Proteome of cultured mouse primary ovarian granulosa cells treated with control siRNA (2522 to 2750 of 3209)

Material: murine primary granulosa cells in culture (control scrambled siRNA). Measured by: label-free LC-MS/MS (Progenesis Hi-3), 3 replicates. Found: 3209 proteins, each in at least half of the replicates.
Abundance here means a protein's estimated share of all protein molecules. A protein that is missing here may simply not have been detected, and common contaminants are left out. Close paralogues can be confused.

* Telo2, Telomere length regulation protein TEL2 homolog; 23 ppm
* Abhd14b, Putative protein-lysine deacylase ABHD14B; 23 ppm
* Lmf2, Lipase maturation factor 2; 23 ppm
* Fbln2, Fibulin-2; 23 ppm
* Gulp1, PTB domain-containing engulfment adapter protein 1; 23 ppm
* Thoc1, THO complex subunit 1; 23 ppm
* Ppm1a, Protein phosphatase 1A; 23 ppm
* Pigz, GPI alpha-1,2-mannosyltransferase 4; 23 ppm
* Mfge8, Lactadherin; 23 ppm
* Mbnl2, Muscleblind-like protein 2; 22 ppm
* Supt16h, FACT complex subunit SPT16; 22 ppm
* Mrps26, Small ribosomal subunit protein mS26; 22 ppm
* Osbpl9, Oxysterol-binding protein-related protein 9; 22 ppm
* Bckdk, Branched-chain alpha-ketoacid dehydrogenase kinase; 22 ppm
* Qrich1, Transcriptional regulator QRICH1; 22 ppm
* Hax1, HCLS1-associated protein X-1; 22 ppm
* Srgap2, SLIT-ROBO Rho GTPase-activating protein 2; 22 ppm
* Vps4a, Vacuolar protein sorting-associated protein 4A; 22 ppm
* Clns1a, Methylosome subunit pICln; 22 ppm
* Cog3, Conserved oligomeric Golgi complex subunit 3; 22 ppm
* Vamp7, Vesicle-associated membrane protein 7; 22 ppm
* Ralgapb, Ral GTPase-activating protein subunit beta; 22 ppm
* Wwc2, Protein WWC2; 22 ppm
* Map2, Microtubule-associated protein 2; 22 ppm
* Nfs1, Cysteine desulfurase; 22 ppm
* Ociad1, OCIA domain-containing protein 1; 22 ppm
* Mcee, Methylmalonyl-CoA epimerase, mitochondrial; 22 ppm
* Bckdhb, 2-oxoisovalerate dehydrogenase subunit beta, mitochondrial; 22 ppm
* Mta1, Metastasis-associated protein MTA1; 22 ppm
* Hmgb2, High mobility group protein B2; 22 ppm
* Cybc1, Cytochrome b-245 chaperone 1; 22 ppm
* Acot2, Acyl-coenzyme A thioesterase 2, mitochondrial; 22 ppm
* Sin3a, Paired amphipathic helix protein Sin3a; 22 ppm
* Lactb2, Endoribonuclease LACTB2; 22 ppm
* Usp34, Ubiquitin carboxyl-terminal hydrolase 34; 22 ppm
* Malsu1, Mitochondrial assembly of ribosomal large subunit protein 1; 22 ppm
* Smchd1, Structural maintenance of chromosomes flexible hinge domain-containing protein 1; 22 ppm
* Myo6, Unconventional myosin-VI; 22 ppm
* Sart1, U4/U6.U5 tri-snRNP-associated protein 1; 22 ppm
* Naa35, N-alpha-acetyltransferase 35, NatC auxiliary subunit; 22 ppm
* Sympk/Ppp1r42, Symplekin; 22 ppm
* Dolpp1, Dolichyldiphosphatase 1; 22 ppm
* Dohh, Deoxyhypusine hydroxylase; 22 ppm
* Slc12a4, Solute carrier family 12 member 4; 22 ppm
* Htatsf1, 17S U2 SnRNP complex component HTATSF1; 22 ppm
* Armcx2, Armadillo repeat-containing X-linked protein 2; 21 ppm
* Aip, AH receptor-interacting protein; 21 ppm
* Mcam, Cell surface glycoprotein MUC18; 21 ppm
* Dock5, Dedicator of cytokinesis protein 5; 21 ppm
* Tdrp, Testis development-related protein; 21 ppm
* Trip12, E3 ubiquitin-protein ligase TRIP12; 21 ppm
* Rnaseh2a, Ribonuclease H2 subunit A; 21 ppm
* Srsf9, Serine/arginine-rich splicing factor 9; 21 ppm
* Hebp1, Heme-binding protein 1; 21 ppm
* Rab3gap2, Rab3 GTPase-activating protein non-catalytic subunit; 21 ppm
* Pycr3, Pyrroline-5-carboxylate reductase 3; 21 ppm
* Map1s, Microtubule-associated protein 1S; 21 ppm
* Tjp1, Tight junction protein 1; 21 ppm
* Rfc5, Replication factor C subunit 5; 21 ppm
* Edc3, Enhancer of mRNA-decapping protein 3; 21 ppm
* Trmt1l, tRNA (guanine(27)-N(2))-dimethyltransferase; 21 ppm
* Eif2ak2, Interferon-induced, double-stranded RNA-activated protein kinase; 21 ppm
* Selenbp2, Selenium-binding protein 2; 21 ppm
* Ube4b, Ubiquitin conjugation factor E4 B; 21 ppm
* Sms, Spermine synthase; 21 ppm
* Acss2, Acetyl-coenzyme A synthetase, cytoplasmic; 21 ppm
* Uqcc2, Ubiquinol-cytochrome c reductase complex assembly factor 2; 21 ppm
* Prp4k, Serine/threonine-protein kinase PRP4 homolog; 21 ppm
* Agfg2, Arf-GAP domain and FG repeat-containing protein 2; 21 ppm
* Mms19, MMS19 nucleotide excision repair protein homolog; 21 ppm
* Mtor, Serine/threonine-protein kinase mTOR; 21 ppm
* Chmp7, Charged multivesicular body protein 7; 21 ppm
* Cog5, Conserved oligomeric Golgi complex subunit 5; 21 ppm
* Gnpda2, Glucosamine-6-phosphate deaminase 2; 21 ppm
* Eif2b4, Translation initiation factor eIF2B subunit delta; 20 ppm
* Yipf3, Protein YIPF3; 20 ppm
* Tmem30a, Cell cycle control protein 50A; 20 ppm
* Atp6v0c, V-type proton ATPase 16 kDa proteolipid subunit c; 20 ppm
* Gatad2a, Transcriptional repressor p66 alpha; 20 ppm
* Son, Protein SON; 20 ppm
* Trmt1, tRNA (guanine(26)-N(2))-dimethyltransferase; 20 ppm
* Trabd, TraB domain-containing protein; 20 ppm
* Nectin2, Nectin-2; 20 ppm
* Tcaf1, TRPM8 channel-associated factor 1; 20 ppm
* Cd2bp2, CD2 antigen cytoplasmic tail-binding protein 2; 20 ppm
* Tcf25, Ribosome quality control complex subunit TCF25; 20 ppm
* Greb1, Protein GREB1; 20 ppm
* Arpc5l, Actin-related protein 2/3 complex subunit 5-like protein; 20 ppm
* Suox, Sulfite oxidase, mitochondrial; 20 ppm
* Mrpl19, Large ribosomal subunit protein bL19m; 20 ppm
* Kgd4, Alpha-ketoglutarate dehydrogenase component 4; 20 ppm
* Ltn1, E3 ubiquitin-protein ligase listerin; 20 ppm
* Ppa2, Inorganic pyrophosphatase 2, mitochondrial; 20 ppm
* Mpp1, 55 kDa erythrocyte membrane protein; 20 ppm
* Ncbp2, Nuclear cap-binding protein subunit 2; 20 ppm
* Lemd2, LEM domain-containing protein 2; 20 ppm
* Lrrc40, Leucine-rich repeat-containing protein 40; 20 ppm
* Ecd, Protein ecdysoneless homolog; 20 ppm
* Plxnc1, Plexin-C1; 19 ppm
* Sdf2, Stromal cell-derived factor 2; 19 ppm
* Rfc4, Replication factor C subunit 4; 19 ppm
* Dync1i1, Cytoplasmic dynein 1 intermediate chain 1; 19 ppm
* Cdk5, Cyclin-dependent kinase 5; 19 ppm
* Cd2ap, CD2-associated protein; 19 ppm
* Larp4b, La-related protein 4B; 19 ppm
* Stxbp1, Syntaxin-binding protein 1; 19 ppm
* Mrps25, Small ribosomal subunit protein mS25; 19 ppm
* Klhl25, Kelch-like protein 25; 19 ppm
* Pelo, Protein pelota homolog; 19 ppm
* Stxbp3, Syntaxin-binding protein 3; 19 ppm
* Map4k5, Mitogen-activated protein kinase kinase kinase kinase 5; 19 ppm
* Slmap, Sarcolemmal membrane-associated protein; 19 ppm
* Clasp1, CLIP-associating protein 1; 19 ppm
* Cbr3, Carbonyl reductase [NADPH] 3; 19 ppm
* Lin7c, Protein lin-7 homolog C; 19 ppm
* Supt6h, Transcription elongation factor SPT6; 19 ppm
* Stard3nl, STARD3 N-terminal-like protein; 19 ppm
* Gys1, Glycogen [starch] synthase, muscle; 19 ppm
* Mcrip1, Mapk-regulated corepressor-interacting protein 1; 19 ppm
* Jup, Junction plakoglobin; 19 ppm
* Mettl1, tRNA (guanine-N(7)-)-methyltransferase; 19 ppm
* Lyar, Cell growth-regulating nucleolar protein; 19 ppm
* Mtx1, Metaxin-1; 19 ppm
* Ube2j1, Ubiquitin-conjugating enzyme E2 J1; 19 ppm
* Rbm19, Probable RNA-binding protein 19; 19 ppm
* Tmem160, Transmembrane protein 160; 19 ppm
* Chmp2a, Charged multivesicular body protein 2a; 19 ppm
* Cyp20a1, Cytochrome P450 20A1; 19 ppm
* Mrps23, Small ribosomal subunit protein mS23; 19 ppm
* Epb41l3, Band 4.1-like protein 3; 19 ppm
* Vti1a, Vesicle transport through interaction with t-SNAREs homolog 1A; 19 ppm
* Ccdc93, Coiled-coil domain-containing protein 93; 19 ppm
* Ppp1r18, Phostensin; 19 ppm
* Ppp2r5e, Serine/threonine-protein phosphatase 2A 56 kDa regulatory subunit epsilon isoform; 19 ppm
* Ebna1bp2, Probable rRNA-processing protein EBP2; 19 ppm
* Wbp11, WW domain-binding protein 11; 19 ppm
* Xrcc6, X-ray repair cross-complementing protein 6; 19 ppm
* Abcc1, Multidrug resistance-associated protein 1; 19 ppm
* Pdlim3, PDZ and LIM domain protein 3; 18 ppm
* Bcam, Basal cell adhesion molecule; 18 ppm
* Grk2, Beta-adrenergic receptor kinase 1; 18 ppm
* Ric8a, Chaperone Ric-8A; 18 ppm
* Pcid2, PCI domain-containing protein 2; 18 ppm
* Add3, Gamma-adducin; 18 ppm
* Tmem87a, Transmembrane protein 87A; 18 ppm
* Elmo2, Engulfment and cell motility protein 2; 18 ppm
* Exoc6b, Exocyst complex component 6B; 18 ppm
* Polr2l, DNA-directed RNA polymerases I, II, and III subunit RPABC5; 18 ppm
* Saal1, Protein SAAL1; 18 ppm
* Grcc10, Protein C10; 18 ppm
* Clcn4, H(+)/Cl(-) exchange transporter 4; 18 ppm
* Agpat3, 1-acyl-sn-glycerol-3-phosphate acyltransferase gamma; 18 ppm
* Virma, Protein virilizer homolog; 18 ppm
* Ppig, Peptidyl-prolyl cis-trans isomerase G; 18 ppm
* Luzp1, Leucine zipper protein 1; 18 ppm
* Tmem120a, Transmembrane protein 120A; 18 ppm
* Snx17, Sorting nexin-17; 18 ppm
* Slc9a1, Sodium/hydrogen exchanger 1; 18 ppm
* Snx4, Sorting nexin-4; 18 ppm
* Yars2, Tyrosine--tRNA ligase, mitochondrial; 18 ppm
* Carm1, Histone-arginine methyltransferase CARM1; 18 ppm
* Sytl4, Synaptotagmin-like protein 4; 18 ppm
* Gpaa1, GPI-anchor transamidase component GPAA1; 18 ppm
* Mrpl37, Large ribosomal subunit protein mL37; 18 ppm
* Morf4l2, Mortality factor 4-like protein 2; 18 ppm
* Ndufa8, NADH dehydrogenase [ubiquinone] 1 alpha subcomplex subunit 8; 18 ppm
* Ccdc127, Coiled-coil domain-containing protein 127; 18 ppm
* Pnpla6, Patatin-like phospholipase domain-containing protein 6; 18 ppm
* Pik3c2a, Phosphatidylinositol 4-phosphate 3-kinase C2 domain-containing subunit alpha; 18 ppm
* Etv6, Transcription factor ETV6; 18 ppm
* Pts, 6-pyruvoyl tetrahydrobiopterin synthase; 18 ppm
* Hgh1, Protein HGH1 homolog; 18 ppm
* Dpysl5, Dihydropyrimidinase-related protein 5; 18 ppm
* Tfip11, Tuftelin-interacting protein 11; 18 ppm
* Cyfip2, Cytoplasmic FMR1-interacting protein 2; 18 ppm
* Fhod1, FH1/FH2 domain-containing protein 1; 18 ppm
* Fam110c, Protein FAM110C; 17 ppm
* Galk2, N-acetylgalactosamine kinase; 17 ppm
* Mvk, Mevalonate kinase; 17 ppm
* Nle1, Notchless protein homolog 1; 17 ppm
* Homer3, Homer protein homolog 3; 17 ppm
* Scap, Sterol regulatory element-binding protein cleavage-activating protein; 17 ppm
* Kdm1a, Lysine-specific histone demethylase 1A; 17 ppm
* Endod1, Endonuclease domain-containing 1 protein; 17 ppm
* Septin10, Septin-10; 17 ppm
* Tpmt, Thiopurine S-methyltransferase; 17 ppm
* Cpsf1, Cleavage and polyadenylation specificity factor subunit 1; 17 ppm
* Tapbp, Tapasin; 17 ppm
* Git1, ARF GTPase-activating protein GIT1; 17 ppm
* Cnot2, CCR4-NOT transcription complex subunit 2; 17 ppm
* Bnip1, Vesicle transport protein SEC20; 17 ppm
* Rbm28, RNA-binding protein 28; 17 ppm
* Vps33a, Vacuolar protein sorting-associated protein 33A; 17 ppm
* Pmvk, Phosphomevalonate kinase; 17 ppm
* Armh3, Armadillo-like helical domain-containing protein 3; 17 ppm
* Cdk9, Cyclin-dependent kinase 9; 17 ppm
* Usp39, Ubiquitin carboxyl-terminal hydrolase 39; 17 ppm
* Jmjd6, Bifunctional arginine demethylase and lysyl-hydroxylase JMJD6; 17 ppm
* Cttnbp2nl, CTTNBP2 N-terminal-like protein; 17 ppm
* Sh3d19/Evpl, SH3 domain-containing protein 19; 17 ppm
* Uap1, UDP-N-acetylhexosamine pyrophosphorylase; 17 ppm
* Gosr2, Golgi SNAP receptor complex member 2; 17 ppm
* Robo2, Roundabout homolog 2; 17 ppm
* Pgm3, Phosphoacetylglucosamine mutase; 17 ppm
* Plxna1, Plexin-A1; 17 ppm
* Polr2b, DNA-directed RNA polymerase II subunit RPB2; 17 ppm
* Ppwd1, Peptidylprolyl isomerase domain and WD repeat-containing protein 1; 17 ppm
* Toe1, Target of EGR1 protein 1; 17 ppm
* Surf6, Surfeit locus protein 6; 17 ppm
* Agpat4, 1-acyl-sn-glycerol-3-phosphate acyltransferase delta; 17 ppm
* P10404, MLV-related proviral Env polyprotein; 17 ppm
* Smndc1, Survival of motor neuron-related-splicing factor 30; 17 ppm
* Mrps9, Small ribosomal subunit protein uS9m; 17 ppm
* Mrpl23, Large ribosomal subunit protein uL23m; 17 ppm
* Bop1, Ribosome biogenesis protein BOP1; 16 ppm
* Nup54, Nuclear pore complex protein Nup54; 16 ppm
* Xpot, Exportin-T; 16 ppm
* Nemf, Ribosome quality control complex subunit NEMF; 16 ppm
* Mindy1, Ubiquitin carboxyl-terminal hydrolase MINDY-1; 16 ppm
* Nme3, Nucleoside diphosphate kinase 3; 16 ppm
* Ttc39b, Tetratricopeptide repeat protein 39B; 16 ppm
* Mon2, Protein MON2 homolog; 16 ppm
* Tst, Thiosulfate sulfurtransferase; 16 ppm
* Rilpl1, RILP-like protein 1; 16 ppm
* Oga, Protein O-GlcNAcase; 16 ppm
* Seh1l, Nucleoporin SEH1; 16 ppm
* Naga, Alpha-N-acetylgalactosaminidase; 16 ppm
* Itgb3, Integrin beta-3; 16 ppm
* Nudcd3, NudC domain-containing protein 3; 16 ppm